# KDM4A – Lysine-specific demethylase 4A in Homo sapiens

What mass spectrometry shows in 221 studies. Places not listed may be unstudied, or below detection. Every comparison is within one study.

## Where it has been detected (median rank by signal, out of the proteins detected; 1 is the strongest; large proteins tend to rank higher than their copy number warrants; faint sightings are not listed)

* naive pluripotent stem cells | no. 1200 of 4300 (1 study)
* 3D bone model | no. 1200 of 3300 (1 study)
* SK-MEL-28 cells | no. 2300 of 11000 (1 study)
* THP-1 cells | no. 1800 of 5900 (12 studies, middle half 1500 to 2100)
* embryoid bodies | no. 2300 of 9500 (1 study)
* iPSC-derived neural cells | no. 2300 of 8300 (1 study)
* trophectoderm-like cells | no. 2400 of 8600 (1 study)
* THP-1 cells (Homo sapiens with Semliki Forest virus) | no. 2200 of 4900 (1 study)
* pluripotent stem cells | no. 2500 of 5600 (1 study)
* A375 cells | no. 3000 of 7400 (4 studies, 1000 to 4500)
* COR-L24 cells | no. 3300 of 8500 (1 study)
* cortical organoids | no. 2800 of 6100 (1 study)
* H1299 cells | no. 3100 of 7500 (2 studies, 2200 to 4000)
* NALM-6 cells | no. 3300 of 8100 (1 study)
* KBM-7 cells | no. 3200 of 7500 (1 study)
* NCI-H660 cells | no. 3600 of 9500 (1 study)
* NT2-D1 cells | no. 2600 of 4800 (1 study)
* NCI-H929 cells | no. 3500 of 8500 (1 study)
* MDA-MB-231 cells | no. 3400 of 7900 (6 studies, 2600 to 6400)
* telencephalic organoids | no. 3000 of 5900 (1 study)
* THP-1 macrophages | no. 3100 of 6300 (2 studies, 2900 to 3300)
* MD55A3 cells | no. 3400 of 7700 (1 study)
* NCI-H1568 cells | no. 3300 of 7200 (1 study)
* A673 cells | no. 3100 of 6300 (1 study)
* BT-549 cells | no. 3500 of 7500 (1 study)
* HFFF-TERT fibroblasts (Homo sapiens with human cytomegalovirus) | no. 3100 of 5800 (1 study)
* U937 cells | no. 3500 of 7300 (1 study)
* T-ALL cells | no. 3600 of 7500 (1 study)
* Hs 578T cells | no. 3100 of 5500 (1 study)
* OCI-Ly1 cells | no. 3700 of 7900 (1 study)
* THP-1 macrophages (Homo sapiens with Vaccinia virus) | no. 3500 of 7200 (1 study)
* KMS-34 cells | no. 2900 of 4700 (1 study)
* iPSC-derived neuronal cells | no. 3700 of 7600 (1 study)
* TEX cells | no. 3500 of 6800 (1 study)
* KYSE-270 cells | no. 3900 of 8300 (1 study)
* 1321N1 cells | no. 4500 of 11000 (1 study)
* K562 cells | no. 3900 of 8200 (2 studies, 3800 to 4100)
* LS180 cells | no. 4500 of 11000 (1 study)
* iPSC-derived neurons | no. 3900 of 8100 (3 studies, 2800 to 5600)
* colorectal tumor | no. 4400 of 10000 (1 study)
* Flp-In 293 cells | no. 3900 of 7700 (1 study)
* neurons | no. 3400 of 5800 (1 study)
* D283 Med cells | no. 4400 of 9600 (1 study)
* double-positive cells | no. 3400 of 5800 (1 study)
* TIG-3 cells | no. 3700 of 6700 (1 study)
* KM12 cells | no. 3800 of 6700 (1 study)
* RC-K8 cells | no. 4100 of 7800 (1 study)
* MEL202 R625G-DEG cells | no. 4100 of 7900 (1 study)
* HT-1080 cells | no. 4400 of 8900 (1 study)
* fibroblasts (Homo sapiens with Human betaherpesvirus 5) | no. 3800 of 6900 (1 study)
* 22Rv1 cells | no. 4000 of 7300 (1 study)
* iPSC-derived cardiomyocytes | no. 4900 of 11000 (1 study)
* HEK293T cells | no. 4000 of 7400 (12 studies, middle half 3100 to 4300)
* MM.1S cells | no. 3900 of 7000 (3 studies, 3800 to 4500)
* U2OS cells | no. 4100 of 7800 (6 studies, 2900 to 6400)
* hESC-derived organoids | no. 3900 of 7200 (1 study)
* JJN-3 cells | no. 4300 of 8400 (1 study)
* Jurkat cells | no. 4100 of 7700 (5 studies, 2100 to 5900)
* lymphoma cell lines | no. 4500 of 9100 (1 study)
* Huh7 cells | no. 4400 of 8700 (4 studies, 1400 to 6200)
* MIA PaCa-2 cells | no. 3500 of 5200 (1 study)
* cerebral organoids | no. 4200 of 7500 (3 studies, 3300 to 5300)
* HCT116 cells | no. 4300 of 7800 (5 studies, 2800 to 5000)
* ovarian tumor | no. 4600 of 8900 (1 study)
* VL-17A cells | no. 3800 of 6100 (1 study)
* AML cells | no. 4000 of 6600 (1 study)
* MDA-MB-468 cells | no. 4700 of 8800 (2 studies, 4500 to 4900)
* SW620 cells | no. 4400 of 7900 (1 study)
* prostate cancer cells | no. 4600 of 8400 (2 studies, 3100 to 6100)
* Ramos cells | no. 4200 of 6800 (1 study)
* HEK293 cells | no. 4400 of 7300 (15 studies, middle half 3700 to 4700)
* 293T cells | no. 4500 of 7600 (1 study)
* cervical squamous cell carcinoma cells | no. 4100 of 6300 (1 study)
* 293T cells (Homo sapiens with Severe acute respiratory syndrome coronavirus 2) | no. 4500 of 7600 (1 study)
* induced neurons | no. 4600 of 7800 (2 studies, 3500 to 5700)
* Huh7 cells (Homo sapiens with SARS coronavirus) | no. 4200 of 6500 (1 study)
* HUVEC | no. 4100 of 6000 (1 study)
* neural stem cells | no. 4800 of 8400 (2 studies, 4500 to 5100)
* induced pluripotent stem cells | no. 4600 of 7800 (10 studies, middle half 4200 to 5100)
* cancer cell lines | no. 4500 of 7300 (1 study)
* Huh7 cells (Homo sapiens with MERS coronavirus) | no. 4400 of 6900 (1 study)
* HFFF2 cells (Homo sapiens with Human betaherpesvirus 5) | no. 4400 of 6800 (1 study)
* HAP1 cells | no. 4600 of 7600 (5 studies, 4000 to 5600)
* colorectal cancer organoids | no. 4200 of 6200 (1 study)
* SW480 cells | no. 4700 of 7900 (1 study)
* neural progenitor cells | no. 4500 of 7300 (3 studies, 3600 to 4900)
* BT-474 cells | no. 4800 of 8000 (2 studies, 3200 to 6400)
* HMC3 cells | no. 4900 of 8200 (1 study)
* fibroblasts | no. 4400 of 6800 (1 study)
* OPM-2 cells | no. 4900 of 8100 (1 study)
* iPSC-derived astrocytes (Homo sapiens with JC polyomavirus) | no. 4700 of 7600 (1 study)
* Huh7 cells (Homo sapiens with Severe acute respiratory syndrome coronavirus 2) | no. 4700 of 7600 (1 study)
* H441 cells | no. 4800 of 7700 (2 studies, 4700 to 4800)
* melanoma cells | no. 4700 of 7400 (1 study)
* LNCaP cells | no. 4700 of 7600 (2 studies, 4300 to 5200)
* SH-SY5Y cells | no. 5000 of 8600 (6 studies, 4400 to 5700)
* A549 cells | no. 4800 of 7700 (4 studies, 2700 to 5200)
* BT-20 cells | no. 4900 of 8100 (1 study)
* iPSC-derived macrophages | no. 5200 of 9100 (1 study)
* QBI-293 cells | no. 4600 of 7000 (1 study)
* LP-1 cells | no. 4900 of 8100 (1 study)
* colon organoids | no. 4700 of 7500 (1 study)
* HT-29 cells | no. 5300 of 9400 (2 studies, 4900 to 5700)
* DLD-1 cells | no. 5200 of 8900 (3 studies, 4300 to 6400)
* LM2 cells | no. 4700 of 7400 (1 study)
* Flp-In T-REx 293 cells | no. 5100 of 8300 (1 study)
* embryonic stem cells | no. 4700 of 7200 (5 studies, 2800 to 5000)
* lentoid bodies | no. 5200 of 8700 (1 study)
* OECM-1 cells | no. 4600 of 6700 (1 study)
* cultured breast cell line | no. 4700 of 6900 (1 study)
* mesangial cells | no. 4700 of 6800 (1 study)
* MEG-01 cells | no. 4900 of 7400 (1 study)
* glioma stem cells | no. 5200 of 8500 (2 studies, 4700 to 5700)
* PSN1 cells | no. 5400 of 8900 (1 study)
* prostate cancer organoids | no. 4900 of 7100 (1 study)
* Mast97 cells | no. 5400 of 8700 (1 study)
* MCF7 cells | no. 5200 of 8000 (5 studies, 2700 to 5500)
* HFFF-TERT fibroblasts (Homo sapiens with Human betaherpesvirus 5) | no. 5200 of 7800 (1 study)
* Ewing sarcoma cells | no. 5100 of 7300 (1 study)
* MV4-11 cells | no. 5100 of 7400 (3 studies, 4200 to 5600)
* TT cells | no. 5400 of 8100 (1 study)
* SW1463 cells | no. 5600 of 8600 (1 study)
* Merkel cell carcinoma xenograft tumor (Homo sapiens with Mus musculus) | no. 6200 of 11000 (1 study)
* NB1 cells | no. 5500 of 8300 (2 studies, 4300 to 6800)
* SK-MEL-147 cells | no. 5400 of 8000 (1 study)
* HepG2 cells | no. 5400 of 7700 (3 studies, 4800 to 5700)
* PC-3 cells | no. 5800 of 9000 (1 study)
* KCNR cells | no. 5800 of 8700 (1 study)
* medulloblastoma | no. 5600 of 8200 (1 study)
* medulloblastoma tumor | no. 5700 of 8300 (1 study)
* foreskin fibroblasts | no. 6000 of 9000 (1 study)
* MAST109 cells | no. 6000 of 8700 (1 study)
* SNU-C5 cells (Homo sapiens with Escherichia coli) | no. 6400 of 9100 (1 study)

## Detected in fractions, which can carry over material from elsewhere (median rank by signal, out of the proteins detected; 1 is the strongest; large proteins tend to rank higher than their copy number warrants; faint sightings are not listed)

* 3D bone model, culture medium | no. 140 of 2300 (1 study)
* naive pluripotent stem cells, chromatin | no. 1300 of 5600 (1 study)

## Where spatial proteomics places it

* nucleus | NCI-H1568 cells, NCI-H1975 cells, NCI-H2009 cells, NCI-H727 cells
* cytosol (UniProt gives nucleus) | U2OS cells, THP-1 cells

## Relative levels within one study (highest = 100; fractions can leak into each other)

* THP-1 cells 100, HEL92.1.7 cells 39, MV4-11 cells 38, SET-2 cells 34, down to Kasumi-1 cells 15
* COR-L24 cells 100, KYSE-270 cells 62, TT cells 28, SU.86.86 cells 8
* HEK293T cells 100, Jurkat cells 90, CAL-33 cells 53, SK-N-AS cells 48

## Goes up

* primary B cells isolated from human peripheral blood and cultured | EBV infection (28 days) vs uninfected | 1.7× (n=3)
* cultured human cells | covalent PIN1 inhibitor CL41 vs DMSO | 1.3× (n=2)
* human HCT-116 colon cancer cells | CB039 (24 h) vs DMSO | 1.6× (n=4)
* human HCT116 cells with auxin-inducible degron-tagged UPF1 | auxin-induced UPF1 depletion (12 h) vs DMSO | 1.5× (n=3)
* human HCT116 cells with auxin-inducible degron-tagged UPF1 | auxin-induced UPF1 depletion (15 h) vs DMSO | 1.8× (n=5)
* human HCT116 cells with auxin-inducible degron-tagged UPF1 | auxin-induced UPF1 depletion (18 h) vs DMSO | 1.7× (n=5)
* human HCT116 cells with auxin-inducible degron-tagged UPF1 | auxin-induced UPF1 depletion (24 h) vs DMSO | 1.7× (n=4)
* human Flp-In T-REx HEK293 cells inducibly expressing V5-FLAG-tagged GCase or empty vector | E326K GCase overexpression vs empty vector | 1.5× (n=2)
* human HEK293T cells | MLN4924 (2 µM, 24 h) vs DMSO | 1.8× (n=3)
* human HEK293T cells | chronic heat stress 39 °C for 1 day vs 37 °C, wild type | 1.6× (n=3)
* human HEK293T cells | 10-fold excess cysteine vs complete medium (24 h) | 2.1× (n=4)
* human HFFF-TERT fibroblasts | MG132 (from 2 h after infection) vs no MG132, in vaccinia virus infection at 12 h | 2.3× (n=3)
* human IMR90 lung fibroblasts | 8 uM Bortezomib (4 h) vs untreated, senescent cells | 1.5× (n=4)
* H9 human embryonic stem cells differentiating into induced neurons by NGN2 induction | day 12 vs day 0 of neuronal differentiation | 1.3× (n=2)
* human induced pluripotent stem cells 201B7 vs human dermal fibroblasts HDF1388 in culture | iPSC 201B7 vs parental dermal fibroblasts | 3.6× (n=3)
* early-stage non-small cell lung cancer tumours | squamous cell carcinoma vs adenocarcinoma | 1.3× (n=32)
* early-stage non-small cell lung cancer tumours | large cell neuroendocrine carcinoma vs adenocarcinoma | 1.6× (n=10)
* human SW1222 colorectal cancer cells | hypoxia vs normoxia, both at pH 7.4 | 2.2× (n=3)
* human umbilical vein endothelial cells (HUVEC) cultured under flow or static conditions | laminar shear stress vs static | 4.3× (n=4)
* human umbilical vein endothelial cells (HUVEC) cultured under flow or static conditions | oscillatory shear stress vs static | 3× (n=4)

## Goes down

* human A375 melanoma cells | gemcitabine (20 nM, 24 h) vs untreated | 1.7× (n=3)
* human A673 Ewing sarcoma cells | 3D culture vs 2D adherent culture, control shGFP cells | 1.4× (n=3)
* cultured human cancer cells | IMT1 (96 h) vs untreated | 1.6× (n=5)
* embryoid bodies differentiated from human HS980 embryonic stem cells vs human HS980 embryonic stem cells | embryoid body differentiation vs undifferentiated stem cells | 1.5× (n=3)
* human HEK293 cells | BI03058451 (1 µM, 24 h) vs DMSO | 1.6× (n=3)
* human HEK293 cells | cycloheximide (100 µg/ml, 24 h) vs DMSO | 1.6× (n=3)
* human HEK293 cells | CC-885 (1 µM, 24 h) vs DMSO | 1.5× (n=3)
* human HEK293 cells | MFN2-FLAG re-expression vs MFN2 knockout | 1.6× (n=5)
* human HEK293 cells | ATP5F1B knockout vs wild type | 1.5× (n=3)
* human HEK293T cells | cysteine-free medium vs complete medium (24 h) | 2.1× (n=4)
* induced hepatocytes differentiated from human iPSCs in culture vs human induced pluripotent stem cells | induced hepatocytes vs iPSCs, both control | 2.6× (n=5)
* human iPSC-derived endothelial cells vs human induced pluripotent stem cells | iPSC-derived endothelial cells (day 21) vs undifferentiated iPSCs | 2.1× (n=3)
* human induced pluripotent stem cells differentiated into keratinocytes in culture | day 17 of differentiation vs day 0 | 2× (n=5)
* human KOLF2.1J iPSCs differentiated into neurons in culture | day 14 of neuronal differentiation vs undifferentiated iPSCs | 1.6× (n=5)
* human KOLF2.1J iPSCs differentiated into neurons in culture | day 21 of neuronal differentiation vs undifferentiated iPSCs | 2× (n=5)
* human KOLF2.1J iPSCs differentiated into neurons in culture | day 28 of neuronal differentiation vs undifferentiated iPSCs | 2.8× (n=5)
* human NGN3-inducible iPSC-derived neurons (NGN3m line) differentiated in culture | day 1 vs day 0 of doxycycline-induced NGN3 differentiation | 2.3× (n=3)
* human NGN3-inducible iPSC-derived neurons (NGN3m line) differentiated in culture | day 3 vs day 0 of doxycycline-induced NGN3 differentiation | 2.1× (n=3)
* human NGN3-inducible iPSC-derived neurons (NGN3m line) differentiated in culture | day 5 vs day 0 of doxycycline-induced NGN3 differentiation | 3.5× (n=3)
* human Ff-I01 iPSCs differentiated into hepatocyte-like cells in 2D culture | day 11 of differentiation vs day 0 iPSCs | 1.6× (n=3)
* human Ff-I01 iPSCs differentiated into hepatocyte-like cells in 2D culture | day 13 of differentiation vs day 0 iPSCs | 1.6× (n=3)
* human Ff-I01 iPSCs differentiated into hepatocyte-like cells in 2D culture | day 17 of differentiation vs day 0 iPSCs | 1.8× (n=2)
* human Ff-I01 iPSCs differentiated into hepatocyte-like cells in 2D culture | day 21 of differentiation vs day 0 iPSCs | 2× (n=3)
* human Jurkat T cells | activation for 6 h vs unstimulated | 1.7× (n=3)
* human K029A melanoma cells | chronic BRAF-inhibitor resistant vs parental, both DMSO-treated | 1.3× (n=3)
* human MCF7 breast cancer cells | tamoxifen-resistant (TAMR) vs parental, both serum-starved and unstimulated | 1.6× (n=3)
* human MDA-MB-231 breast cancer cells | palbociclib (7 days) vs DMSO, in serum-containing medium | 1.3× (n=2)
* human OVCAR3 ovarian cancer cells | wheldone (1 µM, 24 h) vs DMSO | 1.5× (n=3)
* human PaTu-8988T pancreatic cancer cells | 5 uM brequinar (24 h) vs DMSO | 1.7× (n=3)
* human PC3 cells | compound T (48 h) vs DMSO | 1.7× (n=3)
* human SKOV3-IP1 ovarian cancer cells | 500 nM decitabine vs untreated | 2.5× (n=3)
* human SW1222 colorectal cancer cells | acidic pH 6.4 vs pH 7.4, both in hypoxia | 1.6× (n=3)
* undifferentiated human THP-1 monocytic cells | 20 nm ammonium gold nanoparticles (15 µg/mL, 24 h) vs untreated | 2.4× (n=3)
* human THP-1 cells | Semliki Forest virus infection vs mock | 1.8× (n=4)
* human THP-1 monocytic cells | 40 nM bis-HTE-dd-cGAMP for 18 h vs untreated | 1.5× (n=4)
* PMA-differentiated human THP-1 macrophages | MVA infection (12 h) vs mock-infected (12 h) | 1.6× (n=2)
* PMA-differentiated human THP-1 macrophages | MVA infection with cytosine arabinoside (12 h) vs mock-infected (12 h) | 1.5× (n=2)
* PMA-differentiated human THP-1 macrophages vs human THP-1 cells | PMA-differentiated M0 macrophages vs undifferentiated THP-1 monocytes | 1.6× (n=3)
* human naive pluripotent stem cells differentiated in 2D culture toward trophectoderm | 2% DMSO vs N2B27 medium without DMSO | 1.6×
* human U251 glioblastoma cells under continuous temozolomide treatment | temozolomide for 6 days vs untreated | 1.6× (n=5)
* chromatin fraction of human U2OS cells | H2O2 (20 min) vs untreated | 1.5× (n=4)
* chromatin fraction of human U2OS cells | H2O2 (60 min) vs untreated | 1.7× (n=4)
* human U937 promonocytic cells | DON vs untreated | 1.5× (n=3)
* human U937 promonocytic cells | DON plus prostratin vs untreated | 1.5× (n=3)

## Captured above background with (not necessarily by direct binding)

* BioID streptavidin pull-downs of BirA*-ARGLU1 from human Flp-In T-REx 293 cells vs streptavidin pull-downs of BirA* control from human Flp-In T-REx 293 cells | BirA*-ARGLU1 pull-down vs BirA* alone, both vehicle-treated | quantified only in ARGLU1 vehicle (n=2)
* human 293T cells | organic solvent extraction followed by Ti4+-IMAC capture vs total cell lysate | quantified only in Ti4+-IMAC capture (n=3)
* streptavidin pull-downs of biotinylated proteins from human RKO cells expressing TurboID-TRIM52 vs streptavidin pull-downs of biotinylated proteins from human RKO cells expressing TurboID-EGFP | TurboID-TRIM52 pull-down vs TurboID-EGFP pull-down, both with epoxomicin | 2.6× (n=3)

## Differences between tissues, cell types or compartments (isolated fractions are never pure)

* human neural stem cells | nucleus vs whole cell input | 1.7× higher (n=4)
* human neural stem cells | nucleus vs cytosol | 1.9× higher (n=4)

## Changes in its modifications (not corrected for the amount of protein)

* S410 phosphorylation (O75164): human DLD-1 cells | 10% serum (10 min) vs untreated | 15× higher (n=4)
* S502 phosphorylation (O75164): human BL-2 Burkitt lymphoma cells | 30 min anti-IgM stimulation vs unstimulated, both with DMSO solvent | 2.7× lower (n=2)
* S523 phosphorylation (O75164): differentiated human SGBS adipocytes at day 12 | 2 µM rosiglitazone vs solvent control | 4.3× higher (n=4)